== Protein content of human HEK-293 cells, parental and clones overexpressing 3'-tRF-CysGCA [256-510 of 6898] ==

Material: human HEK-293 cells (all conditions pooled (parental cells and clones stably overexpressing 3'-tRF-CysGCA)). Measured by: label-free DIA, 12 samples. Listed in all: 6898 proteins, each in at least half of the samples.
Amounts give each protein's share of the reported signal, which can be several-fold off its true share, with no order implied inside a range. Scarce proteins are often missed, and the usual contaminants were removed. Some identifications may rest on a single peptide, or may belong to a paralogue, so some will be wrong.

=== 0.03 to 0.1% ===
gene	accession	protein_name
ABCB5/ABCB6	Q2M3G0	ATP-binding cassette sub-family B member 5
ACLY	P53396	ATP-citrate synthase
ACTR2	P61160	Actin-related protein 2
ADH5	P11766	Alcohol dehydrogenase class-3
AFDN	P55196	Afadin
AHSA1	O95433	Activator of 90 kDa heat shock protein ATPase homolog 1
AIFM1	O95831	Apoptosis-inducing factor 1, mitochondrial
AIMP2	Q13155	Aminoacyl tRNA synthase complex-interacting multifunctional protein 2
ALDH7A1	P49419	Alpha-aminoadipic semialdehyde dehydrogenase
ALYREF	Q86V81	THO complex subunit 4
ANP32B	Q92688	Acidic leucine-rich nuclear phosphoprotein 32 family member B
APEH	P13798	Acylamino-acid-releasing enzyme
APEX1	P27695	DNA repair nuclease/redox regulator APEX1
ASNS	P08243	Asparagine synthetase [glutamine-hydrolyzing]
ATP1B3	P54709	Sodium/potassium-transporting ATPase subunit beta-3
ATP2A2	P16615	Sarcoplasmic/endoplasmic reticulum calcium ATPase 2
ATP2A3/ATP2A2	Q93084	Sarcoplasmic/endoplasmic reticulum calcium ATPase 3
ATP5F1C	P36542	ATP synthase F(1) complex subunit gamma, mitochondrial
ATP5MK	Q96IX5	ATP synthase F(0) complex subunit k, mitochondrial
ATP5PB	P24539	ATP synthase peripheral stalk subunit b, mitochondrial
BASP1	P80723	Brain acid soluble protein 1
BAX	Q07812	Apoptosis regulator BAX
BCAP31	P51572	B-cell receptor-associated protein 31
BSG	P35613	Basigin
CAD	P27708	Multifunctional protein CAD
CAP2/CAP1	P40123	Adenylyl cyclase-associated protein 2
CBX3/CBX5	Q13185	Chromobox protein homolog 3
CCAR2	Q8N163	Cell cycle and apoptosis regulator protein 2
CCT2	P78371	T-complex protein 1 subunit beta
CCT5	P48643	T-complex protein 1 subunit epsilon
CD63	P08962	CD63 antigen
CDC37	Q16543	Hsp90 co-chaperone Cdc37
CDC42	P60953	Cell division control protein 42 homolog
CDK20/BLK/FGFR1/…	Q8IZL9	Cyclin-dependent kinase 20
CFL1	P23528	Cofilin-1
CFL2/CFL1/DSTN	Q9Y281	Cofilin-2
CHCHD3	Q9NX63	MICOS complex subunit MIC19
CKM/CKB	P06732	Creatine kinase M-type
CKMT1A	P12532	Creatine kinase U-type, mitochondrial
CLTCL1/CLTC	P53675	Clathrin heavy chain 2
CTPS1	P17812	CTP synthase 1
CYB5R3	P00387	NADH-cytochrome b5 reductase 3
DDOST	P39656	Dolichyl-diphosphooligosaccharide--protein glycosyltransferase 48 kDa subunit
DDX17	Q92841	Probable ATP-dependent RNA helicase DDX17
DDX27	Q96GQ7	Probable ATP-dependent RNA helicase DDX27
DHX15	O43143	ATP-dependent RNA helicase DHX15
DLD	P09622	Dihydrolipoyl dehydrogenase, mitochondrial
DLST	P36957	Dihydrolipoyllysine-residue succinyltransferase component of 2-oxoglutarate dehydrogenase complex, mitochondrial
DNM1L	O00429	Dynamin-1-like protein
DYNC1H1	Q14204	Cytoplasmic dynein 1 heavy chain 1
DYNLL1	P63167	Dynein light chain 1, cytoplasmic
EFTUD2	Q15029	116 kDa U5 small nuclear ribonucleoprotein component
EHD1/EHD3/EHD4	Q9H4M9	EH domain-containing protein 1
EIF1AY/EIF1AX	O14602	Eukaryotic translation initiation factor 1A, Y-chromosomal
EIF2S1	P05198	Eukaryotic translation initiation factor 2 subunit 1
EIF2S3B/EIF2S3	Q2VIR3	Eukaryotic translation initiation factor 2 subunit 3B
EIF3A	Q14152	Eukaryotic translation initiation factor 3 subunit A
EIF3B	P55884	Eukaryotic translation initiation factor 3 subunit B
EIF3G	O75821	Eukaryotic translation initiation factor 3 subunit G
EIF3L	Q9Y262	Eukaryotic translation initiation factor 3 subunit L
EIF4A3	P38919	Eukaryotic initiation factor 4A-III
EIF6	P56537	Eukaryotic translation initiation factor 6
ELAVL1	Q15717	ELAV-like protein 1
ENPP1	P22413	Ectonucleotide pyrophosphatase/phosphodiesterase family member 1
EPM2AIP1	Q7L775	EPM2A-interacting protein 1
EPPK1	P58107	Epiplakin
ERF	P50548	ETS domain-containing transcription factor ERF
ERH	P84090	Enhancer of rudimentary homolog
ETF1	P62495	Eukaryotic peptide chain release factor subunit 1
ETFB	P38117	Electron transfer flavoprotein subunit beta
EZR/RDX/MSN	P15311	Ezrin
FKBP3	Q00688	Peptidyl-prolyl cis-trans isomerase FKBP3
FLNC/FLNB/FLNA	Q14315	Filamin-C
FSCN1	Q16658	Fascin
FUS	P35637	RNA-binding protein FUS
FXR1/FMR1/FXR2	P51114	RNA-binding protein FXR1
G3BP1	Q13283	Ras GTPase-activating protein-binding protein 1
GART	P22102	Trifunctional purine biosynthetic protein adenosine-3
GDI1	P31150	Rab GDP dissociation inhibitor alpha
GGA1	Q9UJY5	ADP-ribosylation factor-binding protein GGA1
GGH	Q92820	Gamma-glutamyl hydrolase
GLS	O94925	Glutaminase kidney isoform, mitochondrial
GNAI2	P04899	Guanine nucleotide-binding protein G(i) subunit alpha-2
GNB3/GNB1/GNB4/…	P16520	Guanine nucleotide-binding protein G(I)/G(S)/G(T) subunit beta-3
GSTO1	P78417	Glutathione S-transferase omega-1
GSTP1	P09211	Glutathione S-transferase P
HADHB	P55084	Trifunctional enzyme subunit beta, mitochondrial
HMGB1P1/HMGB1	B2RPK0	High mobility group protein B1-like 1
HNRNPA0	Q13151	Heterogeneous nuclear ribonucleoprotein A0
HNRNPF/HNRNPH1/HNRNPH2	P52597	Heterogeneous nuclear ribonucleoprotein F
HNRNPH3/HNRNPH1/HNRNPH2	P31942	Heterogeneous nuclear ribonucleoprotein H3
HPRT1	P00492	Hypoxanthine-guanine phosphoribosyltransferase
HSPBP1	Q9NZL4	Hsp70-binding protein 1
IMPDH2	P12268	Inosine-5'-monophosphate dehydrogenase 2
ISYNA1	Q9NPH2	Inositol-3-phosphate synthase 1
KHSRP	Q92945	Far upstream element-binding protein 2
KPNA4	O00629	Importin subunit alpha-3
LAMP2	P13473	Lysosome-associated membrane glycoprotein 2
LRPPRC	P42704	Leucine-rich PPR motif-containing protein, mitochondrial
LRRC59	Q96AG4	Leucine-rich repeat-containing protein 59
LTA4H	P09960	Leukotriene A-4 hydrolase
LTN1	O94822	E3 ubiquitin-protein ligase listerin
MAGOHB/MAGOH	Q96A72	Protein mago nashi homolog 2
MARCKS	P29966	Myristoylated alanine-rich C-kinase substrate
MARS1	P56192	Methionine--tRNA ligase, cytoplasmic
MCM3	P25205	DNA replication licensing factor MCM3
MCM5	P33992	DNA replication licensing factor MCM5
MCM7	P33993	DNA replication licensing factor MCM7
MDP1	Q86V88	Magnesium-dependent phosphatase 1
MTCH2	Q9Y6C9	Mitochondrial carrier homolog 2
MYH14/MYH11/MYH9	Q7Z406	Myosin-14
MYH9	P35579	Myosin-9
MYL12A/MYL12B	P19105	Myosin regulatory light chain 12A
MYL9	P24844	Myosin regulatory light polypeptide 9
NASP	P49321	Nuclear autoantigenic sperm protein
NAXE	Q8NCW5	NAD(P)H-hydrate epimerase
NCEH1	Q6PIU2	Neutral cholesterol ester hydrolase 1
NPEPPSL1/NPEPPS	A6NEC2	Puromycin-sensitive aminopeptidase-like protein
NUDC	Q9Y266	Nuclear migration protein nudC
NUDT21	O43809	Cleavage and polyadenylation specificity factor subunit 5
NUP98	P52948	Nuclear pore complex protein Nup98-Nup96
OCRL	Q01968	Inositol polyphosphate 5-phosphatase OCRL
OPA1	O60313	Dynamin-like GTPase OPA1, mitochondrial
P3H1	Q32P28	Prolyl 3-hydroxylase 1
PAICS	P22234	Bifunctional phosphoribosylaminoimidazole carboxylase/phosphoribosylaminoimidazole succinocarboxamide synthetase
PCBP3	P57721	Poly(rC)-binding protein 3
PEBP1	P30086	Phosphatidylethanolamine-binding protein 1
PELP1	Q8IZL8	Proline-, glutamic acid- and leucine-rich protein 1
PGAM5	Q96HS1	Serine/threonine-protein phosphatase PGAM5, mitochondrial
PGLS	O95336	6-phosphogluconolactonase
PGP	A6NDG6	Glycerol-3-phosphate phosphatase
PGRMC1	O00264	Membrane-associated progesterone receptor component 1
PIN4	Q9Y237	Peptidyl-prolyl cis-trans isomerase NIMA-interacting 4
PLD3	Q8IV08	5'-3' exonuclease PLD3
PPM1G	O15355	Protein phosphatase 1G
PPP1CC/PPP1CA/PPP1CB	P36873	Serine/threonine-protein phosphatase PP1-gamma catalytic subunit
PPP2CA/PPP2CB	P67775	Serine/threonine-protein phosphatase 2A catalytic subunit alpha isoform
PRKDC	P78527	DNA-dependent protein kinase catalytic subunit
PRMT1	Q99873	Protein arginine N-methyltransferase 1
PRMT5	O14744	Protein arginine N-methyltransferase 5
PRPS1L1/PRPS2/PRPS1	P21108	Ribose-phosphate pyrophosphokinase 3
PSAP	P07602	Prosaposin
PSMA1	P25786	Proteasome subunit alpha type-1
PSMA4	P25789	Proteasome subunit alpha type-4
PSMA7	O14818	Proteasome subunit alpha type-7
PSMB1	P20618	Proteasome subunit beta type-1
PSMC1	P62191	26S proteasome regulatory subunit 4
PSMC6	P62333	26S proteasome regulatory subunit 10B
PSMD11	O00231	26S proteasome non-ATPase regulatory subunit 11
PSMD2	Q13200	26S proteasome non-ATPase regulatory subunit 2
PTMS	P20962	Parathymosin
PYGL/PYGM/PYGB	P06737	Glycogen phosphorylase, liver form
QARS1	P47897	Glutamine--tRNA ligase
RAB5A/RAB5B/RAB5C	P20339	Ras-related protein Rab-5A
RAB5C	P51148	Ras-related protein Rab-5C
RAB7A	P51149	Ras-related protein Rab-7a
RAC2/RAC3/RAC1	P15153	Ras-related C3 botulinum toxin substrate 2
RAP1A/RAP1B/RAP1BL	P62834	Ras-related protein Rap-1A
RARS1	P54136	Arginine--tRNA ligase, cytoplasmic
RBBP4	Q09028	Histone-binding protein RBBP4
RBM14	Q96PK6	RNA-binding protein 14
RCC2	Q9P258	Protein RCC2
RHOA	P61586	Transforming protein RhoA
RHOC/RHOA	P08134	Rho-related GTP-binding protein RhoC
RHOQ/RAC2/RHOG/…	P17081	Rho-related GTP-binding protein RhoQ
RIF1	Q5UIP0	Telomere-associated protein RIF1
ROCK1	Q13464	Rho-associated protein kinase 1
RPAP1	Q9BWH6	RNA polymerase II-associated protein 1
RPAP3	Q9H6T3	RNA polymerase II-associated protein 3
RPF1	Q9H9Y2	Ribosome production factor 1
RPL10/RPL10L	P27635	Large ribosomal subunit protein uL16
RPL13AP3/RPL13A	Q6NVV1	Putative ribosomal protein uL13-like
RPL19	P84098	Large ribosomal subunit protein eL19
RPL22	P35268	Large ribosomal subunit protein eL22
RPL28	P46779	Large ribosomal subunit protein eL28
RPL29	P47914	Large ribosomal subunit protein eL29
RPL3	P39023	Large ribosomal subunit protein uL3
RPL31	P62899	Large ribosomal subunit protein eL31
RPL32	P62910	Large ribosomal subunit protein eL32
RPL35A	P18077	Large ribosomal subunit protein eL33
RPL38	P63173	Large ribosomal subunit protein eL38
RPL5	P46777	Large ribosomal subunit protein uL18
RPL7	P18124	Large ribosomal subunit protein uL30
RPL7A	P62424	Large ribosomal subunit protein eL8
RPN1	P04843	Dolichyl-diphosphooligosaccharide--protein glycosyltransferase subunit 1
RPS11	P62280	Small ribosomal subunit protein uS17
RPS13	P62277	Small ribosomal subunit protein uS15
RPS16	P62249	Small ribosomal subunit protein uS9
RPS17	P08708	Small ribosomal subunit protein eS17
RPS19	P39019	Small ribosomal subunit protein eS19
RPS24	P62847	Small ribosomal subunit protein eS24
RPS26P11/RPS26	Q5JNZ5	Putative ribosomal protein eS26-like
RPS29	P62273	Small ribosomal subunit protein uS14
RPS6	P62753	Small ribosomal subunit protein eS6
RPS8	P62241	Small ribosomal subunit protein eS8
RPS9	P46781	Small ribosomal subunit protein uS4
RTN4	Q9NQC3	Reticulon-4
RUVBL1	Q9Y265	RuvB-like 1
RUVBL2	Q9Y230	RuvB-like 2
SEC24C	P53992	Protein transport protein Sec24C
SERBP1	Q8NC51	SERPINE1 mRNA-binding protein 1
SF3B2	Q13435	Splicing factor 3B subunit 2
SFXN1	Q9H9B4	Sideroflexin-1
SHMT1/SHMT2	P34896	Serine hydroxymethyltransferase, cytosolic
SKP1	P63208	S-phase kinase-associated protein 1
SLC25A11	Q02978	Mitochondrial 2-oxoglutarate/malate carrier protein
SLK	Q9H2G2	STE20-like serine/threonine-protein kinase
SMARCC2	Q8TAQ2	SWI/SNF complex subunit SMARCC2
SMCHD1	A6NHR9	Structural maintenance of chromosomes flexible hinge domain-containing protein 1
SNRNP70	P08621	U1 small nuclear ribonucleoprotein 70 kDa
SNRPA1	P09661	U2 small nuclear ribonucleoprotein A'
SNRPB/SNRPN	P14678	Small nuclear ribonucleoprotein-associated proteins B and B'
SNRPD2	P62316	Small nuclear ribonucleoprotein Sm D2
SOD1	P00441	Superoxide dismutase [Cu-Zn]
SP100/HMGB1P1/HMGB1	P23497	Nuclear autoantigen Sp-100
SPAG9	O60271	C-Jun-amino-terminal kinase-interacting protein 4
SRP14	P37108	Signal recognition particle 14 kDa protein
SRRM2	Q9UQ35	Serine/arginine repetitive matrix protein 2
SRSF3	P84103	Serine/arginine-rich splicing factor 3
SSB	P05455	Lupus La protein
SSRP1	Q08945	FACT complex subunit SSRP1
STRBP/ILF3	Q96SI9	Spermatid perinuclear RNA-binding protein
STRN3	Q13033	Striatin-3
SUMO4/SUMO2/SUMO3	Q6EEV6	Small ubiquitin-related modifier 4
TALDO1	P37837	Transaldolase
TARS1	P26639	Threonine--tRNA ligase 1, cytoplasmic
TIMM50	Q3ZCQ8	Mitochondrial import inner membrane translocase subunit TIM50
TMED10	P49755	Transmembrane emp24 domain-containing protein 10
TOMM40	O96008	Mitochondrial import receptor subunit TOM40 homolog
TOP1	P11387	DNA topoisomerase 1
TOP2B	Q02880	DNA topoisomerase 2-beta
TPM3	P06753	Tropomyosin alpha-3 chain
TPP2	P29144	Tripeptidyl-peptidase 2
TRA2A	Q13595	Transformer-2 protein homolog alpha
TRA2B	P62995	Transformer-2 protein homolog beta
TUBB2A/TUBB2B	Q13885	Tubulin beta-2A chain
U2AF1	Q01081	Splicing factor U2AF 35 kDa subunit
UBA2	Q9UBT2	SUMO-activating enzyme subunit 2
UCHL1	P09936	Ubiquitin carboxyl-terminal hydrolase isozyme L1
UHRF1	Q96T88	E3 ubiquitin-protein ligase UHRF1
URB2	Q14146	Unhealthy ribosome biogenesis protein 2 homolog
USP5	P45974	Ubiquitin carboxyl-terminal hydrolase 5
VAPA	Q9P0L0	Vesicle-associated membrane protein-associated protein A
VARS1	P26640	Valine--tRNA ligase
VCL	P18206	Vinculin
VDAC1	P21796	Non-selective voltage-gated ion channel VDAC1
VDAC2	P45880	Non-selective voltage-gated ion channel VDAC2
VDAC3	Q9Y277	Non-selective voltage-gated ion channel VDAC3
WDR12	Q9GZL7	Ribosome biogenesis protein WDR12
WDR55	Q9H6Y2	WD repeat-containing protein 55
XPOT	O43592	Exportin-T
XRCC5	P13010	X-ray repair cross-complementing protein 5
YBX3/YBX1/YBX2	P16989	Y-box-binding protein 3
ZNF324B/ZNF324	Q6AW86	Zinc finger protein 324B
ZNF571/ZNF555/ZNF30/…	Q7Z3V5	Zinc finger protein 571